# PF3D7_1474800 Proteasome subunit alpha type-1, putative in Plasmodium falciparum [Q8IK90]

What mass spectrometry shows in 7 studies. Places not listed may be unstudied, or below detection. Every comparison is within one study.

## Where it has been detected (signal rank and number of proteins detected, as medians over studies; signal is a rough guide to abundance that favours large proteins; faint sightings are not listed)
• stage V gametocytes  rank 140 of 2300 (1 study)
• asexual blood stage (Plasmodium falciparum with Homo sapiens)  rank 330 of 5900 (1 study)
• cultured cells  rank 310 of 3800 (2 studies, 190 to 430)
• cultured cells (Plasmodium falciparum with Homo sapiens)  rank 290 of 2500 (1 study)
• gametocytes  rank 1500 of 4300 (1 study)

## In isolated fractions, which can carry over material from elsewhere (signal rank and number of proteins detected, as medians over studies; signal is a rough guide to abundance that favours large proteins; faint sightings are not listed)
• gametocytes, 25-35% sucrose fraction  rank 340 of 1600 (1 study)

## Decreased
• Plasmodium falciparum parasites in cultured human red blood cells, whole cell lysate; GID2 knockout vs wild type: 1.7x (n=5)

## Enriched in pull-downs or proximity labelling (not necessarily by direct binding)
• streptavidin pull-downs from schizont-stage Plasmodium falciparum NF54 parasites cultured in human erythrocytes; PfSAMS-GFP-BirA pull-down vs wild-type NF54 control pull-down: 4.5x (n=3)